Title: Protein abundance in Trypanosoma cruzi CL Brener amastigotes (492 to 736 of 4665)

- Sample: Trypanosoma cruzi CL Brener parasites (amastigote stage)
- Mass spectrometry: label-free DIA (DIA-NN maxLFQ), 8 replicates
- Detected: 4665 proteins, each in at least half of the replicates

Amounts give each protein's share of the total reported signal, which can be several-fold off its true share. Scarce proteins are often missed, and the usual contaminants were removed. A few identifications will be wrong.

- Proteasome subunit alpha type (Tc00.1047053511145.43) — 0.031%
- Uncharacterized protein (Tc00.1047053508299.30) — 0.031%
- Heat shock 70 kDa protein, mitochondrial, putative (Tc00.1047053506941.280) — 0.031%
- DNA-directed RNA polymerase subunit (Tc00.1047053509011.20) — 0.031%
- Uncharacterized protein (Tc00.1047053508461.550) — 0.031%
- Nuclear segregation protein (Tc00.1047053506525.10) — 0.031%
- Calmodulin, putative (Tc00.1047053508461.380) — 0.03%
- WW domain-containing protein (Tc00.1047053506529.590) — 0.03%
- Prolyl endopeptidase (Tc00.1047053506247.230) — 0.03%
- Protein transport protein sec13, putative (Tc00.1047053508815.140) — 0.03%
- Glyceraldehyde-3-phosphate dehydrogenase (Tc00.1047053510105.230) — 0.03%, found in 7 of 8
- Phosphoglycerate kinase (Tc00.1047053505999.100) — 0.03%
- Activator of Hsp90 ATPase AHSA1-like N-terminal domain-containing protein (Tc00.1047053507993.150) — 0.03%
- Uncharacterized protein (Tc00.1047053503541.40) — 0.03%
- Uncharacterized protein (Tc00.1047053503651.40) — 0.03%
- Calpain cysteine peptidase, putative (Tc00.1047053511441.10) — 0.03%
- Nucleosome assembly protein, putative (Tc00.1047053507031.29) — 0.03%
- Eukaryotic translation initiation factor 3 subunit 7-like protein, putative (Tc00.1047053509065.160) — 0.03%
- Nucleosome assembly protein-like protein, putative (Tc00.1047053505983.20) — 0.03%
- Proteasome subunit alpha type (Tc00.1047053506885.350) — 0.03%
- Fatty acid elongase 2 (ELO2) — 0.03%
- Procyclic form surface glycoprotein, putative (Tc00.1047053507711.100) — 0.03%
- Probable eukaryotic initiation factor 4A (Tc00.1047053510661.90) — 0.03%
- Ubiquitin-like protein, putative (Tc00.1047053506737.70) — 0.03%
- High mobility group protein, putative (Tc00.1047053507951.114) — 0.03%
- Malate dehydrogenase (Tc00.1047053510437.40) — 0.03%
- Uncharacterized protein (Tc00.1047053509939.19) — 0.029%
- Fe2OG dioxygenase domain-containing protein (Tc00.1047053511871.30) — 0.029%
- Phosphatase-like protein, putative (Tc00.1047053507837.60) — 0.029%
- Small GTP-binding protein Rab18, putative (Tc00.1047053508837.74) — 0.029%
- Fructose-bisphosphate aldolase (Tc00.1047053504163.50) — 0.029%
- Glucose-6-phosphate isomerase (Tc00.1047053510889.221) — 0.029%
- Ubiquitin-activating enzyme E1, putative (Tc00.1047053504427.250) — 0.029%
- Rab1 small GTP-binding protein, putative (Tc00.1047053503689.4) — 0.029%
- Alkylglycerone-phosphate synthase (Tc00.1047053503815.10) — 0.029%
- Adenosine kinase (Tc00.1047053509965.370) — 0.029%
- 3-hydroxyisobutyryl-CoA hydrolase (Tc00.1047053511529.160) — 0.029%
- Uncharacterized protein (Tc00.1047053506945.260) — 0.029%
- Superoxide dismutase (Tc00.1047053509775.40) — 0.029%
- SAC3/GANP/THP3 conserved domain-containing protein (Tc00.1047053510075.50) — 0.029%
- ATP-dependent Clp protease subunit, heat shock protein 100, putative (Tc00.1047053508807.10) — 0.029%
- Uncharacterized protein (Tc00.1047053506725.20) — 0.029%
- C2H2-type domain-containing protein (Tc00.1047053506989.20) — 0.029%
- pyridoxal kinase (Tc00.1047053507925.40) — 0.029%
- DNA topoisomerase 2 (Tc00.1047053508277.370) — 0.029%
- Uncharacterized protein (Tc00.1047053508175.100) — 0.029%
- RING-type domain-containing protein (Tc00.1047053505051.10) — 0.028%
- Acetyltransferase component of pyruvate dehydrogenase complex (Tc00.1047053510105.170) — 0.028%
- Transaldolase (Tc00.1047053503477.20) — 0.028%
- DNA sliding clamp PCNA (Tc00.1047053508277.150) — 0.028%
- Uncharacterized protein (Tc00.1047053504703.20) — 0.028%
- Fatty acid elongase 1 (ELO1) — 0.028%
- Multifunctional fusion protein (Tc00.1047053510943.50) — 0.028%
- Threonine synthase, putative (Tc00.1047053504213.80) — 0.028%, found in 7 of 8
- Prefoldin subunit, putative (Tc00.1047053507867.70) — 0.028%
- Ribonucleoside-diphosphate reductase (Tc00.1047053506933.20) — 0.028%
- Uncharacterized protein (Tc00.1047053508811.30) — 0.028%
- Elongation initiation factor 2 alpha subunit, putative (Tc00.1047053508153.730) — 0.028%
- Peptidyl-prolyl cis-trans isomerase (Tc00.1047053506413.80) — 0.028%
- NTF2 domain-containing protein (Tc00.1047053511277.490) — 0.028%
- Uncharacterized protein (Tc00.1047053504103.109) — 0.028%
- Trans-sialidase, putative (Tc00.1047053416041.14) — 0.028%
- Proteasome subunit alpha type (Tc00.1047053504069.10) — 0.028%
- Fatty acid elongase 3 (ELO3) — 0.028%
- Translocon-associated protein subunit beta (Tc00.1047053509167.80) — 0.028%
- Uncharacterized protein (Tc00.1047053504933.30) — 0.028%
- p22 protein, putative (Tc00.1047053509965.290) — 0.027%
- Present in the outer mitochondrial membrane proteome 10 (Tc00.1047053508873.420) — 0.027%
- Small ribosomal subunit protein uS10 (Tc00.1047053508475.10) — 0.027%
- Glutamamyl carboxypeptidase, putative (Tc00.1047053511391.120) — 0.027%
- PTBP1-like RNA recognition motif 2 domain-containing protein (Tc00.1047053511727.190) — 0.027%
- Eukaryotic peptide chain release factor subunit 1 (Tc00.1047053506127.110) — 0.027%
- Retrotransposon hot spot (RHS) protein, putative (Tc00.1047053507555.80) — 0.027%
- T-complex protein 1 subunit alpha (Tc00.1047053511531.40) — 0.027%
- Eukaryotic translation initiation factor 3 (eIF-3) interacting protein, putative (Tc00.1047053508169.90) — 0.027%
- RNA-binding protein, putative (Tc00.1047053508989.30) — 0.027%
- Phosphomannomutase (Tc00.1047053510187.480) — 0.027%
- Target of rapamycin complex subunit LST8 (Tc00.1047053511295.30) — 0.027%
- RING-type domain-containing protein (Tc00.1047053503939.120) — 0.027%
- Phosphotransferase (Tc00.1047053508951.20) — 0.027%
- Valine--tRNA ligase, mitochondrial (Tc00.1047053509167.100) — 0.027%
- 2-hydroxy-3-oxopropionate reductase, putative (Tc00.1047053505807.180) — 0.027%
- plant cystathionine gamma-synthase (Tc00.1047053510661.250) — 0.027%
- Dispersed gene family protein 1 (DGF-1), putative (Tc00.1047053506781.50) — 0.027%
- Transmembrane 9 superfamily member (Tc00.1047053511491.70) — 0.027%
- Large ribosomal subunit protein eL22 (Tc00.1047053509747.20) — 0.027%
- Succinate dehydrogenase [ubiquinone] flavoprotein subunit, mitochondrial (Tc00.1047053511909.40) — 0.026%
- 3-hydroxyacyl-CoA dehydrogenase (Tc00.1047053506959.90) — 0.026%
- Glutamamyl carboxypeptidase, putative (Tc00.1047053507689.40) — 0.026%, found in 7 of 8
- Uncharacterized protein (Tc00.1047053511801.10) — 0.026%
- CS domain-containing protein (Tc00.1047053509267.110) — 0.026%
- Dolichol-phosphate mannosyltransferase subunit 1 (Tc00.1047053506581.10) — 0.026%
- Protein G4 (Tc00.1047053506925.14) — 0.026%
- Uncharacterized protein (Tc00.1047053503999.30) — 0.026%
- Cytochrome b5, putative (Tc00.1047053506773.44) — 0.026%
- RRM domain-containing protein (Tc00.1047053508569.90) — 0.026%
- peptidylprolyl isomerase (Tc00.1047053511301.70) — 0.026%
- Uncharacterized protein (Tc00.1047053510089.210) — 0.026%
- Retrotransposon hot spot (RHS) protein, putative (Tc00.1047053506443.150) — 0.026%
- Paraflagellar rod protein 3, putative (Tc00.1047053509617.20) — 0.025%
- PH domain-containing protein (Tc00.1047053510431.110) — 0.025%
- Dynein heavy chain, putative (Tc00.1047053508257.170) — 0.025%
- DUF7759 domain-containing protein (Tc00.1047053507895.124) — 0.025%
- RESC1/2 CYTH-like domain-containing protein (Tc00.1047053511815.40) — 0.025%
- isoleucine--tRNA ligase (Tc00.1047053509797.40) — 0.025%
- Aldehyde dehydrogenase, putative (Tc00.1047053506943.4) — 0.025%
- Zinc finger protein 2, putative (Tc00.1047053503989.10) — 0.025%
- GMP phosphodiesterase delta subunit domain-containing protein (Tc00.1047053506979.50) — 0.025%
- Inhibitor of apoptosis-promoting Bax1 (Tc00.1047053503487.70) — 0.025%
- 60S ribosomal protein L37a, putative (Tc00.1047053504069.56) — 0.025%
- Uncharacterized protein (Tc00.1047053511729.50) — 0.025%
- 60S ribosomal protein L4, putative (Tc00.1047053503643.3) — 0.025%
- aspartate--tRNA ligase (Tc00.1047053510777.20) — 0.025%
- Phosphatase 2C, putative (Tc00.1047053511491.100) — 0.025%
- Glycerate kinase (Tc00.1047053509139.10) — 0.025%
- Fatty acid desaturase, putative (Tc00.1047053509239.10) — 0.025%
- Double-strand-break repair protein rad21 homolog, putative (Tc00.1047053506789.130) — 0.025%
- Chromatin target of PRMT1 protein C-terminal domain-containing protein (Tc00.1047053509033.80) — 0.025%
- Mitochondrial processing peptidase, beta subunit, putative (Tc00.1047053508301.20) — 0.025%
- Heat shock protein DnaJ, putative (Tc00.1047053510165.10) — 0.025%
- Heat shock protein 70 (Hsp70) (Tc00.1047053508457.20) — 0.025%
- Probable eukaryotic initiation factor 4A (Tc00.1047053508547.110) — 0.025%
- RNA-binding protein 38 (Tc00.1047053508515.30) — 0.024%
- Pyrroline-5-carboxylate synthetase-like protein, putative (Tc00.1047053503749.5) — 0.024%
- 26S proteasome regulatory non-ATPase subunit, putative (Tc00.1047053508409.9) — 0.024%
- Uncharacterized protein (Tc00.1047053507765.130) — 0.024%
- Mitochondrial processing peptidase alpha subunit, putative (Tc00.1047053511367.340) — 0.024%
- Transmembrane protein (Tc00.1047053511421.50) — 0.024%
- Histone H3 variant, putative (Tc00.1047053507033.20) — 0.024%
- Protein phosphatase, putative (Tc00.1047053506925.150) — 0.024%
- Cytoskeleton-associated protein CAP5.5, putative (Tc00.1047053509237.130) — 0.024%
- COP-coated vesicle membrane protein gp25L, putative (Tc00.1047053510765.30) — 0.024%
- Uncharacterized protein (Tc00.1047053511807.280) — 0.024%
- Uncharacterized protein (Tc00.1047053509005.60) — 0.024%
- Proteasome regulatory ATPase subunit 1, putative (Tc00.1047053506857.90) — 0.024%
- Ras-related protein Rab (Tc00.1047053506289.80) — 0.024%
- Acyl-CoA dehydrogenase, putative (Tc00.1047053508827.40) — 0.024%
- Proteasome subunit alpha type (Tc00.1047053506167.40) — 0.024%
- Amastin, putative (Tc00.1047053507485.130) — 0.024%
- P27 protein (Tc00.1047053508823.70) — 0.024%
- Myosin heavy chain, putative (Tc00.1047053506491.20) — 0.024%
- Importin subunit alpha (Tc00.1047053509965.110) — 0.024%
- Peptidyl-prolyl cis-trans isomerase (Tc00.1047053511277.580) — 0.024%
- Protein transport protein sec13, putative (Tc00.1047053511283.20) — 0.024%
- Uncharacterized protein (Tc00.1047053508269.10) — 0.024%, found in 7 of 8
- Kinesin-like protein (Tc00.1047053504427.260) — 0.024%
- Mitochondrial carrier protein, putative (Tc00.1047053510339.74) — 0.024%
- 60S acidic ribosomal protein P2 beta (H6.4), putative (Tc00.1047053509165.40) — 0.024%
- Protein RER1 (Tc00.1047053506857.100) — 0.023%
- Primase C-terminal 2 domain-containing protein (Tc00.1047053508045.100) — 0.023%
- Translation initiation factor, putative (Tc00.1047053511303.60) — 0.023%
- Mitochondrial RNA binding complex 1 subunit (Tc00.1047053503603.10) — 0.023%
- L-threonine 3-dehydrogenase, putative (Tc00.1047053507923.10) — 0.023%
- Importin beta-1 subunit, putative (Tc00.1047053504105.150) — 0.023%
- RRM domain-containing protein (Tc00.1047053511727.160) — 0.023%
- NAD-dependent epimerase/dehydratase domain-containing protein (Tc00.1047053504057.40) — 0.023%
- Glucosamine-6-phosphate isomerase (Tc00.1047053511531.50) — 0.023%
- Tetratricopeptide repeat (Tc00.1047053510335.10) — 0.023%
- tRNA-binding domain-containing protein (Tc00.1047053509207.50) — 0.023%
- Adenylate kinase, putative (Tc00.1047053506195.80) — 0.023%
- Kinesin, putative (Tc00.1047053511293.60) — 0.023%
- COP-coated vesicle membrane protein erv25, putative (Tc00.1047053510187.270) — 0.023%
- aspartate transaminase (Tc00.1047053510945.70) — 0.023%
- CYTH domain-containing protein (Tc00.1047053507033.10) — 0.023%
- Uncharacterized protein (Tc00.1047053510729.100) — 0.023%
- Flagellum attachment zone protein 2 (Tc00.1047053506529.250) — 0.023%
- Flagellum attachment zone protein 3 (Tc00.1047053509029.60) — 0.023%
- Uncharacterized protein (Tc00.1047053506945.320) — 0.023%
- Retrotransposon hot spot (RHS) protein, putative (Tc00.1047053509903.5) — 0.023%
- RNA-editing substrate-binding complex 6 protein domain-containing protein (Tc00.1047053510969.40) — 0.023%
- Small nuclear ribonucleoprotein, putative (Tc00.1047053510531.54) — 0.022%
- Proteasome activator protein PA26, putative (Tc00.1047053511465.10) — 0.022%
- Paraflagellar rod component (Tc00.1047053424123.20) — 0.022%
- Electron transfer flavoprotein subunit alpha (Tc00.1047053503559.109) — 0.022%
- Uncharacterized protein (Tc00.1047053458015.4) — 0.022%
- MPN domain-containing protein (Tc00.1047053508547.180) — 0.022%
- RNA helicase (Tc00.1047053506123.40) — 0.022%
- Plasma membrane ATPase (Tc00.1047053506649.20) — 0.022%
- Dispersed gene family protein 1 (DGF-1), putative (Tc00.1047053509871.80) — 0.022%
- Chromatin modification-related protein EAF6 (Tc00.1047053506145.50) — 0.022%
- Retrotransposon hot spot (RHS) protein, putative (Tc00.1047053508401.20) — 0.022%
- Uncharacterized protein (Tc00.1047053510303.160) — 0.022%
- Proteasome subunit beta (Tc00.1047053507603.40) — 0.022%
- peptidylprolyl isomerase (Tc00.1047053508169.69) — 0.022%
- Bromo domain-containing protein (Tc00.1047053506553.20) — 0.022%
- Uncharacterized protein (Tc00.1047053504147.99) — 0.022%
- Uncharacterized protein (Tc00.1047053506297.220) — 0.022%
- glutamine--tRNA ligase (Tc00.1047053508277.160) — 0.022%
- ARMET C-terminal domain-containing protein (Tc00.1047053503911.30) — 0.022%
- Replication protein A subunit (Tc00.1047053510901.60) — 0.022%
- Template-activating factor I (Tc00.1047053508183.20) — 0.022%
- Uncharacterized protein (Tc00.1047053507709.120) — 0.022%
- Trifunctional enzyme alpha subunit, mitochondrial-like protein, putative (Tc00.1047053509701.10) — 0.022%
- NIPSNAP domain-containing protein (Tc00.1047053510717.40) — 0.021%
- Coatomer subunit gamma (Tc00.1047053511211.20) — 0.021%
- Acetyl-CoA carboxylase, putative (Tc00.1047053508369.50) — 0.021%
- D-isomer specific 2-hydroxyacid dehydrogenase-protein, putative (Tc00.1047053506263.10) — 0.021%
- HTH cro/C1-type domain-containing protein (Tc00.1047053506211.170) — 0.021%
- Glucosidase 2 subunit beta (Tc00.1047053508215.9) — 0.021%
- hydroxymethylglutaryl-CoA lyase (Tc00.1047053506635.80) — 0.021%
- Retrotransposon hot spot (RHS) protein, putative (Tc00.1047053509787.10) — 0.021%
- Lanosterol synthase, putative (Tc00.1047053506825.170) — 0.021%
- U-box domain protein, putative (Tc00.1047053506989.210) — 0.021%
- Uncharacterized protein (Tc00.1047053510635.40) — 0.021%
- arginine--tRNA ligase (Tc00.1047053508355.320) — 0.021%
- Chaperone DnaJ protein, putative (Tc00.1047053511025.100) — 0.021%
- Replication Factor A 28 kDa subunit, putative (Tc00.1047053510821.50) — 0.021%
- Elongation factor TU, putative (Tc00.1047053511277.70) — 0.021%
- Hydrolase, alpha/beta fold family, putative (Tc00.1047053511309.30) — 0.021%
- Chaperone DnaJ protein, putative (Tc00.1047053511367.138) — 0.021%
- Uncharacterized protein (Tc00.1047053503449.14) — 0.021%
- 60S ribosomal protein L17, putative (Tc00.1047053503449.10) — 0.021%
- Acyl-ACP thioesterase-like C-terminal domain-containing protein (Tc00.1047053508209.110) — 0.021%
- Heat shock protein 70, putative (Tc00.1047053511211.220) — 0.021%
- Cytochrome b5, putative (Tc00.1047053510355.269) — 0.021%
- aspartate carbamoyltransferase (Tc00.1047053507091.50) — 0.021%
- Pitrilysin-like metalloprotease, putative (Tc00.1047053511391.200) — 0.021%
- GP-PDE domain-containing protein (Tc00.1047053511071.100) — 0.021%
- fumarate reductase (NADH) (Tc00.1047053508535.10) — 0.02%
- Band 7 domain-containing protein (Tc00.1047053506989.220) — 0.02%
- Proteasome subunit beta (Tc00.1047053503781.70) — 0.02%
- Eukaryotic translation initiation factor 3 subunit h (Tc00.1047053508543.100) — 0.02%
- Plectin (Tc00.1047053507933.10) — 0.02%
- Acetyl-coenzyme A synthetase (Tc00.1047053504427.110) — 0.02%
- Lysophospholipase, putative (Tc00.1047053506797.70) — 0.02%
- Aminoacylase, putative (Tc00.1047053506975.40) — 0.02%
- Dispersed gene family protein 1 (DGF-1), putative (Tc00.1047053510677.9) — 0.02%
- Saccharopine dehydrogenase NADP binding domain-containing protein (Tc00.1047053508821.40) — 0.02%
- NADH-cytochrome b5 reductase (Tc00.1047053511047.40) — 0.02%
- Ribonuclease mar1, putative (Tc00.1047053505945.20) — 0.02%
- NAA35-like TPR repeats domain-containing protein (Tc00.1047053511311.80) — 0.02%
- Cytochrome C oxidase subunit VI, putative (Tc00.1047053504069.20) — 0.02%
- Kinesin-like protein, putative (Tc00.1047053506155.30) — 0.02%
- Coatomer subunit delta (Tc00.1047053511217.140) — 0.02%
- Inositol 5-phosphatase 1, putative (Tc00.1047053506625.60) — 0.02%
- Uncharacterized protein (Tc00.1047053507629.20) — 0.02%
- Glucosidase II subunit alpha (Tc00.1047053511279.60) — 0.02%
- Succinate dehydrogenase subunit (Tc00.1047053509965.220) — 0.02%
- ARM-like helical domain-containing protein (Tc00.1047053511421.200) — 0.02%
- Protein transport protein sec31, putative (Tc00.1047053506297.290) — 0.02%
- NOT2/NOT3/NOT5 C-terminal domain-containing protein (Tc00.1047053510073.70) — 0.02%
- Thiolase protein-like protein, putative (Tc00.1047053511389.150) — 0.02%
- ATP-dependent RNA helicase, putative (Tc00.1047053506739.90) — 0.02%, found in 7 of 8
- Lectin, putative (Tc00.1047053506239.30) — 0.02%
- asparagine--tRNA ligase (Tc00.1047053506559.350) — 0.02%